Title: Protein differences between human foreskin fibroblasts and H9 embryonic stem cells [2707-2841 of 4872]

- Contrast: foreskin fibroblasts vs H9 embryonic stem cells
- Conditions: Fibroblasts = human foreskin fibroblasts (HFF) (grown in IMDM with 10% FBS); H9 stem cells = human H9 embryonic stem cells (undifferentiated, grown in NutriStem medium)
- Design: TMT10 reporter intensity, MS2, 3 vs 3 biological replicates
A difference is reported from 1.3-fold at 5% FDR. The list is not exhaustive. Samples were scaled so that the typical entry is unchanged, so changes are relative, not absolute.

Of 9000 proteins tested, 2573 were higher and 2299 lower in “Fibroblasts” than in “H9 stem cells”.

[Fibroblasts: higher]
{"gene": "POFUT2", "protein": "GDP-fucose protein O-fucosyltransferase 2", "fold change": "1.8×", "replicates agreeing": "3/3", "q": "7e-08"}
{"gene": "RAB14", "protein": "Ras-related protein Rab-14", "fold change": "1.8×", "replicates agreeing": "3/3", "q": "1e-07"}
{"gene": "GYG1", "protein": "Glycogenin-1", "fold change": "1.8×", "replicates agreeing": "3/3", "q": "3e-08"}
{"gene": "WDR1", "protein": "WD repeat-containing protein 1", "fold change": "1.8×", "replicates agreeing": "3/3", "q": "3e-08"}
{"gene": "FAH", "protein": "Fumarylacetoacetase", "fold change": "1.8×", "replicates agreeing": "3/3", "q": "4e-08"}
{"gene": "RFLNB", "protein": "Refilin-B", "fold change": "1.8×", "replicates agreeing": "3/3", "q": "7e-07"}
{"gene": "GDI1", "protein": "Rab GDP dissociation inhibitor alpha", "fold change": "1.8×", "replicates agreeing": "3/3", "q": "4e-08"}
{"gene": "PLPP3", "protein": "Phospholipid phosphatase 3", "fold change": "1.8×", "replicates agreeing": "3/3", "q": "1e-07"}
{"gene": "EEF1AKMT2", "protein": "EEF1A lysine methyltransferase 2", "fold change": "1.8×", "replicates agreeing": "3/3", "q": "2e-05"}
{"gene": "SELENOT", "protein": "Thioredoxin reductase-like selenoprotein T", "fold change": "1.8×", "replicates agreeing": "3/3", "q": "5e-08"}
{"gene": "GORASP1", "protein": "Golgi reassembly-stacking protein 1", "fold change": "1.7×", "replicates agreeing": "3/3", "q": "8e-06"}
{"gene": "ME1", "protein": "NADP-dependent malic enzyme", "fold change": "1.7×", "replicates agreeing": "3/3", "q": "4e-08"}
{"gene": "VPS35", "protein": "Vacuolar protein sorting-associated protein 35", "fold change": "1.7×", "replicates agreeing": "3/3", "q": "4e-08"}
{"gene": "FARP1", "protein": "FERM, ARHGEF and pleckstrin domain-containing protein 1", "fold change": "1.7×", "replicates agreeing": "3/3", "q": "4e-08"}
{"gene": "ALG14", "protein": "UDP-N-acetylglucosamine transferase subunit ALG14", "fold change": "1.7×", "replicates agreeing": "3/3", "q": "9e-05"}
{"gene": "CAPN1", "protein": "Calpain-1 catalytic subunit", "fold change": "1.7×", "replicates agreeing": "3/3", "q": "5e-08"}
{"gene": "NANS", "protein": "N-acetylneuraminate-9-phosphate synthase", "fold change": "1.7×", "replicates agreeing": "3/3", "q": "5e-08"}
{"gene": "OXSM", "protein": "3-oxoacyl-[acyl-carrier-protein] synthase, mitochondrial", "fold change": "1.7×", "replicates agreeing": "3/3", "q": 0.0008}
{"gene": "TMEM115", "protein": "Transmembrane protein 115", "fold change": "1.7×", "replicates agreeing": "3/3", "q": "2e-06"}
{"gene": "RHOA", "protein": "Transforming protein RhoA", "fold change": "1.7×", "replicates agreeing": "3/3", "q": "4e-08"}
{"gene": "HPS5", "protein": "BLOC-2 complex member HPS5", "fold change": "1.7×", "replicates agreeing": "3/3", "q": "5e-07"}
{"gene": "SCAMP3", "protein": "Secretory carrier-associated membrane protein 3", "fold change": "1.7×", "replicates agreeing": "3/3", "q": "1e-07"}
{"gene": "BNIP3", "protein": "BCL2/adenovirus E1B 19 kDa protein-interacting protein 3", "fold change": "1.7×", "replicates agreeing": "3/3", "q": "1e-06"}
{"gene": "HS1BP3", "protein": "HCLS1-binding protein 3", "fold change": "1.7×", "replicates agreeing": "3/3", "q": "5e-08"}
{"gene": "PKD2", "protein": "Polycystin-2", "fold change": "1.7×", "replicates agreeing": "3/3", "q": "6e-08"}
{"gene": "KMT2C", "protein": "Histone-lysine N-methyltransferase 2C", "fold change": "1.7×", "replicates agreeing": "3/3", "q": "4e-06"}
{"gene": "LAMTOR1", "protein": "Ragulator complex protein LAMTOR1", "fold change": "1.7×", "replicates agreeing": "3/3", "q": "4e-08"}
{"gene": "RHOB", "protein": "Rho-related GTP-binding protein RhoB", "fold change": "1.7×", "replicates agreeing": "3/3", "q": "3e-07"}
{"gene": "SIPA1L3", "protein": "Signal-induced proliferation-associated 1-like protein 3", "fold change": "1.7×", "replicates agreeing": "3/3", "q": "1e-07"}
{"gene": "DDRGK1", "protein": "DDRGK domain-containing protein 1", "fold change": "1.7×", "replicates agreeing": "3/3", "q": "5e-08"}
{"gene": "MIEN1", "protein": "Migration and invasion enhancer 1", "fold change": "1.7×", "replicates agreeing": "3/3", "q": "1e-05"}
{"gene": "WWTR1", "protein": "WW domain-containing transcription regulator protein 1", "fold change": "1.7×", "replicates agreeing": "3/3", "q": "3e-06"}
{"gene": "MTMR6", "protein": "Phosphatidylinositol-3,5-bisphosphate 3-phosphatase MTMR6", "fold change": "1.7×", "replicates agreeing": "3/3", "q": "8e-06"}
{"gene": "MOSPD1", "protein": "Motile sperm domain-containing protein 1", "fold change": "1.7×", "replicates agreeing": "3/3", "q": "1e-05"}
{"gene": "SLK", "protein": "STE20-like serine/threonine-protein kinase", "fold change": "1.7×", "replicates agreeing": "3/3", "q": "5e-08"}
{"gene": "CLN5", "protein": "Bis(monoacylglycero)phosphate synthase CLN5", "fold change": "1.7×", "replicates agreeing": "3/3", "q": "8e-07"}
{"gene": "PLA2G15", "protein": "Lysosomal phospholipase A and acyltransferase", "fold change": "1.7×", "replicates agreeing": "3/3", "q": "5e-05"}
{"gene": "NCS1", "protein": "Neuronal calcium sensor 1", "fold change": "1.7×", "replicates agreeing": "3/3", "q": "8e-08"}
{"gene": "STARD10", "protein": "START domain-containing protein 10", "fold change": "1.7×", "replicates agreeing": "3/3", "q": "4e-05"}
{"gene": "FBXW8", "protein": "F-box/WD repeat-containing protein 8", "fold change": "1.7×", "replicates agreeing": "3/3", "q": 0.0003}
{"gene": "DCTN1", "protein": "Dynactin subunit 1", "fold change": "1.7×", "replicates agreeing": "3/3", "q": "5e-08"}
{"gene": "UBA6", "protein": "Ubiquitin-like modifier-activating enzyme 6", "fold change": "1.7×", "replicates agreeing": "3/3", "q": "5e-08"}
{"gene": "VPS11", "protein": "Vacuolar protein sorting-associated protein 11 homolog", "fold change": "1.7×", "replicates agreeing": "3/3", "q": "5e-08"}
{"gene": "AGO3", "protein": "Protein argonaute-3", "fold change": "1.7×", "replicates agreeing": "3/3", "q": "1e-06"}
{"gene": "PAMR1", "protein": "Inactive serine protease PAMR1", "fold change": "1.7×", "replicates agreeing": "3/3", "q": "6e-07"}
{"gene": "PDE10A", "protein": "cAMP and cAMP-inhibited cGMP 3',5'-cyclic phosphodiesterase 10A", "fold change": "1.7×", "replicates agreeing": "3/3", "q": 0.0005}
{"gene": "DOP1A", "protein": "Protein DOP1A", "fold change": "1.7×", "replicates agreeing": "3/3", "q": "3e-06"}
{"gene": "DSTN", "protein": "Destrin", "fold change": "1.7×", "replicates agreeing": "3/3", "q": "3e-07"}
{"gene": "MAP2K1", "protein": "Dual specificity mitogen-activated protein kinase kinase 1", "fold change": "1.7×", "replicates agreeing": "3/3", "q": "5e-08"}
{"gene": "CRTAP", "protein": "Cartilage-associated protein", "fold change": "1.7×", "replicates agreeing": "3/3", "q": "5e-08"}
{"gene": "PDIA5", "protein": "Protein disulfide-isomerase A5", "fold change": "1.7×", "replicates agreeing": "3/3", "q": "7e-08"}
{"gene": "TM7SF3", "protein": "Transmembrane 7 superfamily member 3", "fold change": "1.7×", "replicates agreeing": "3/3", "q": "6e-06"}
{"gene": "NTAN1", "protein": "Protein N-terminal asparagine amidohydrolase", "fold change": "1.7×", "replicates agreeing": "3/3", "q": "2e-07"}
{"gene": "TTYH3", "protein": "Protein tweety homolog 3", "fold change": "1.7×", "replicates agreeing": "3/3", "q": "1e-07"}
{"gene": "OPHN1", "protein": "Oligophrenin-1", "fold change": "1.7×", "replicates agreeing": "3/3", "q": "9e-05"}
{"gene": "MSANTD4", "protein": "Myb/SANT-like DNA-binding domain-containing protein 4", "fold change": "1.7×", "replicates agreeing": "3/3", "q": 0.0003}
{"gene": "GPR108", "protein": "Protein GPR108", "fold change": "1.7×", "replicates agreeing": "3/3", "q": "3e-06"}
{"gene": "PDRG1", "protein": "p53 and DNA damage-regulated protein 1", "fold change": "1.7×", "replicates agreeing": "3/3", "q": "4e-06"}
{"gene": "MPV17", "protein": "Mitochondrial inner membrane protein Mpv17", "fold change": "1.7×", "replicates agreeing": "3/3", "q": "5e-07"}
{"gene": "FBXO9", "protein": "F-box only protein 9", "fold change": "1.7×", "replicates agreeing": "3/3", "q": "8e-07"}
{"gene": "LMAN2", "protein": "Vesicular integral-membrane protein VIP36", "fold change": "1.7×", "replicates agreeing": "3/3", "q": "6e-08"}
{"gene": "BAG2", "protein": "BAG family molecular chaperone regulator 2", "fold change": "1.7×", "replicates agreeing": "3/3", "q": "6e-08"}
{"gene": "CNTN6", "protein": "Contactin-6", "fold change": "1.7×", "replicates agreeing": "3/3", "q": "5e-05"}
{"gene": "SNCAIP", "protein": "Synphilin-1", "fold change": "1.7×", "replicates agreeing": "3/3", "q": 0.0006}
{"gene": "ZNFX1", "protein": "NFX1-type zinc finger-containing protein 1", "fold change": "1.7×", "replicates agreeing": "3/3", "q": "6e-08"}
{"gene": "RAB1B", "protein": "Ras-related protein Rab-1B", "fold change": "1.7×", "replicates agreeing": "3/3", "q": "6e-08"}
{"gene": "GALK2", "protein": "N-acetylgalactosamine kinase", "fold change": "1.7×", "replicates agreeing": "3/3", "q": "9e-07"}
{"gene": "ANKS3", "protein": "Ankyrin repeat and SAM domain-containing protein 3", "fold change": "1.7×", "replicates agreeing": "3/3", "q": "2e-05"}

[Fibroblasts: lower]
{"gene": "ADGRV1", "protein": "Adhesion G-protein coupled receptor V1", "fold change": "1.5×", "replicates agreeing": "3/3", "q": "5e-06"}
{"gene": "BCL7A", "protein": "B-cell CLL/lymphoma 7 protein family member A", "fold change": "1.5×", "replicates agreeing": "3/3", "q": 0.0003}
{"gene": "FZD3", "protein": "Frizzled-3", "fold change": "1.5×", "replicates agreeing": "3/3", "q": 0.0005}
{"gene": "BRCA1", "protein": "Breast cancer type 1 susceptibility protein", "fold change": "1.5×", "replicates agreeing": "3/3", "q": "2e-06"}
{"gene": "A0A1P0AZG4", "protein": "", "fold change": "1.5×", "replicates agreeing": "3/3", "q": 0.0001}
{"gene": "TIMM13", "protein": "Mitochondrial import inner membrane translocase subunit Tim13", "fold change": "1.5×", "replicates agreeing": "3/3", "q": "9e-07"}
{"gene": "AFDN", "protein": "Afadin", "fold change": "1.5×", "replicates agreeing": "3/3", "q": "4e-07"}
{"gene": "ENOPH1", "protein": "Enolase-phosphatase E1", "fold change": "1.5×", "replicates agreeing": "3/3", "q": "8e-07"}
{"gene": "ARHGEF19", "protein": "Rho guanine nucleotide exchange factor 19", "fold change": "1.5×", "replicates agreeing": "3/3", "q": 0.003}
{"gene": "MFSD10", "protein": "Major facilitator superfamily domain-containing protein 10", "fold change": "1.5×", "replicates agreeing": "3/3", "q": "6e-07"}
{"gene": "SHPK", "protein": "Sedoheptulokinase", "fold change": "1.5×", "replicates agreeing": "3/3", "q": "8e-07"}
{"gene": "LGALSL", "protein": "Galectin-related protein", "fold change": "1.5×", "replicates agreeing": "3/3", "q": "4e-06"}
{"gene": "GABPB1", "protein": "GA-binding protein subunit beta-1", "fold change": "1.5×", "replicates agreeing": "3/3", "q": "3e-05"}
{"gene": "HSPA14", "protein": "Heat shock 70 kDa protein 14", "fold change": "1.5×", "replicates agreeing": "3/3", "q": "3e-07"}
{"gene": "API5", "protein": "Apoptosis inhibitor 5", "fold change": "1.5×", "replicates agreeing": "3/3", "q": "4e-07"}
{"gene": "TTC9", "protein": "Tetratricopeptide repeat protein 9A", "fold change": "1.5×", "replicates agreeing": "3/3", "q": 0.0002}
{"gene": "HIBCH", "protein": "3-hydroxyisobutyryl-CoA hydrolase, mitochondrial", "fold change": "1.5×", "replicates agreeing": "3/3", "q": "5e-07"}
{"gene": "CKB", "protein": "Creatine kinase B-type", "fold change": "1.5×", "replicates agreeing": "3/3", "q": "5e-07"}
{"gene": "UBE2I", "protein": "SUMO-conjugating enzyme UBC9", "fold change": "1.5×", "replicates agreeing": "3/3", "q": "5e-07"}
{"gene": "KNL1", "protein": "Outer kinetochore KNL1 complex subunit KNL1", "fold change": "1.5×", "replicates agreeing": "3/3", "q": "2e-06"}
{"gene": "KIFC1", "protein": "Kinesin-like protein KIFC1", "fold change": "1.5×", "replicates agreeing": "3/3", "q": "5e-07"}
{"gene": "ICE1", "protein": "Little elongation complex subunit 1", "fold change": "1.5×", "replicates agreeing": "3/3", "q": "4e-05"}
{"gene": "CFAP298", "protein": "Cilia- and flagella-associated protein 298", "fold change": "1.5×", "replicates agreeing": "3/3", "q": "2e-06"}
{"gene": "FSD1", "protein": "Fibronectin type III and SPRY domain-containing protein 1", "fold change": "1.5×", "replicates agreeing": "3/3", "q": "4e-07"}
{"gene": "GEMIN4", "protein": "Gem-associated protein 4", "fold change": "1.5×", "replicates agreeing": "3/3", "q": "5e-07"}
{"gene": "POLI", "protein": "DNA polymerase iota", "fold change": "1.5×", "replicates agreeing": "3/3", "q": "3e-06"}
{"gene": "BCCIP", "protein": "BRCA2 and CDKN1A-interacting protein", "fold change": "1.5×", "replicates agreeing": "3/3", "q": "5e-05"}
{"gene": "THAP9", "protein": "DNA transposase THAP9", "fold change": "1.5×", "replicates agreeing": "3/3", "q": "7e-05"}
{"gene": "CHD8", "protein": "Chromodomain-helicase-DNA-binding protein 8", "fold change": "1.5×", "replicates agreeing": "3/3", "q": "5e-07"}
{"gene": "GGCT", "protein": "Gamma-glutamylcyclotransferase", "fold change": "1.5×", "replicates agreeing": "3/3", "q": "2e-06"}
{"gene": "RNF2", "protein": "E3 ubiquitin-protein ligase RING2", "fold change": "1.5×", "replicates agreeing": "3/3", "q": "4e-07"}
{"gene": "KIF15", "protein": "Kinesin-like protein KIF15", "fold change": "1.5×", "replicates agreeing": "3/3", "q": "5e-07"}
{"gene": "MAGOH", "protein": "Protein mago nashi homolog", "fold change": "1.5×", "replicates agreeing": "3/3", "q": "3e-07"}
{"gene": "NUDT11", "protein": "Diphosphoinositol polyphosphate phosphohydrolase 3-beta", "fold change": "1.5×", "replicates agreeing": "3/3", "q": "7e-06"}
{"gene": "PPP1R35", "protein": "Protein phosphatase 1 regulatory subunit 35", "fold change": "1.5×", "replicates agreeing": "3/3", "q": "2e-06"}
{"gene": "CKAP2", "protein": "Cytoskeleton-associated protein 2", "fold change": "1.5×", "replicates agreeing": "3/3", "q": "8e-06"}
{"gene": "PPP4R4", "protein": "Serine/threonine-protein phosphatase 4 regulatory subunit 4", "fold change": "1.5×", "replicates agreeing": "3/3", "q": "2e-05"}
{"gene": "SF3A1", "protein": "Splicing factor 3A subunit 1", "fold change": "1.5×", "replicates agreeing": "3/3", "q": "5e-07"}
{"gene": "NDC1", "protein": "Nucleoporin NDC1", "fold change": "1.5×", "replicates agreeing": "3/3", "q": "8e-07"}
{"gene": "GALNT3", "protein": "Polypeptide N-acetylgalactosaminyltransferase 3", "fold change": "1.5×", "replicates agreeing": "3/3", "q": "7e-05"}
{"gene": "ZRSR2", "protein": "U2 small nuclear ribonucleoprotein auxiliary factor 35 kDa subunit-related protein 2", "fold change": "1.5×", "replicates agreeing": "3/3", "q": "1e-06"}
{"gene": "NOVA1", "protein": "RNA-binding protein Nova-1", "fold change": "1.5×", "replicates agreeing": "3/3", "q": "1e-05"}
{"gene": "MIS12", "protein": "Protein MIS12 homolog", "fold change": "1.5×", "replicates agreeing": "3/3", "q": "6e-06"}
{"gene": "DHRS11", "protein": "Dehydrogenase/reductase SDR family member 11", "fold change": "1.5×", "replicates agreeing": "3/3", "q": "2e-06"}
{"gene": "LARS2", "protein": "Leucine--tRNA ligase, mitochondrial", "fold change": "1.5×", "replicates agreeing": "3/3", "q": "4e-07"}
{"gene": "EOLA2/EOLA1", "protein": "Protein EOLA2", "fold change": "1.5×", "replicates agreeing": "3/3", "q": "7e-05"}
{"gene": "CRPPA", "protein": "D-ribitol-5-phosphate cytidylyltransferase", "fold change": "1.5×", "replicates agreeing": "3/3", "q": 0.0005}
{"gene": "GTF3C5", "protein": "General transcription factor 3C polypeptide 5", "fold change": "1.5×", "replicates agreeing": "3/3", "q": "2e-06"}
{"gene": "PRPF40A", "protein": "Pre-mRNA-processing factor 40 homolog A", "fold change": "1.5×", "replicates agreeing": "3/3", "q": "1e-06"}
{"gene": "SOX13", "protein": "Transcription factor SOX-13", "fold change": "1.5×", "replicates agreeing": "3/3", "q": "5e-05"}
{"gene": "PNMA8A", "protein": "Paraneoplastic antigen-like protein 8A", "fold change": "1.5×", "replicates agreeing": "3/3", "q": "2e-05"}
{"gene": "ARID1A", "protein": "AT-rich interactive domain-containing protein 1A", "fold change": "1.5×", "replicates agreeing": "3/3", "q": "4e-07"}
{"gene": "RHPN2", "protein": "Rhophilin-2", "fold change": "1.5×", "replicates agreeing": "3/3", "q": "1e-06"}
{"gene": "CTNNAL1", "protein": "Alpha-catulin", "fold change": "1.5×", "replicates agreeing": "3/3", "q": "5e-07"}
{"gene": "CNOT8", "protein": "CCR4-NOT transcription complex subunit 8", "fold change": "1.5×", "replicates agreeing": "3/3", "q": "7e-07"}
{"gene": "PRPF38B", "protein": "Pre-mRNA-splicing factor 38B", "fold change": "1.5×", "replicates agreeing": "3/3", "q": "9e-07"}
{"gene": "CPSF3", "protein": "Cleavage and polyadenylation specificity factor subunit 3", "fold change": "1.5×", "replicates agreeing": "3/3", "q": "6e-07"}
{"gene": "TRAPPC6A", "protein": "Trafficking protein particle complex subunit 6A", "fold change": "1.5×", "replicates agreeing": "3/3", "q": "9e-05"}
{"gene": "ANKZF1", "protein": "tRNA endonuclease ANKZF1", "fold change": "1.5×", "replicates agreeing": "3/3", "q": "5e-07"}
{"gene": "ERVK-5/ERVK-8/ERVK-6/…", "protein": "Endogenous retrovirus group K member 5 Gag polyprotein", "fold change": "1.5×", "replicates agreeing": "3/3", "q": "7e-05"}
{"gene": "CCDC77", "protein": "Coiled-coil domain-containing protein 77", "fold change": "1.5×", "replicates agreeing": "3/3", "q": "4e-05"}
{"gene": "PPIL1", "protein": "Peptidyl-prolyl cis-trans isomerase-like 1", "fold change": "1.5×", "replicates agreeing": "3/3", "q": "5e-07"}
{"gene": "CHCHD4", "protein": "Mitochondrial intermembrane space import and assembly protein 40", "fold change": "1.5×", "replicates agreeing": "3/3", "q": "2e-05"}
{"gene": "SNRPB", "protein": "Small nuclear ribonucleoprotein-associated proteins B and B'", "fold change": "1.5×", "replicates agreeing": "3/3", "q": "5e-07"}
{"gene": "DDX49", "protein": "Probable ATP-dependent RNA helicase DDX49", "fold change": "1.5×", "replicates agreeing": "3/3", "q": "3e-06"}
{"gene": "CADPS", "protein": "Calcium-dependent secretion activator 1", "fold change": "1.5×", "replicates agreeing": "3/3", "q": "2e-05"}
{"gene": "ESCO1", "protein": "N-acetyltransferase ESCO1", "fold change": "1.5×", "replicates agreeing": "3/3", "q": 0.0002}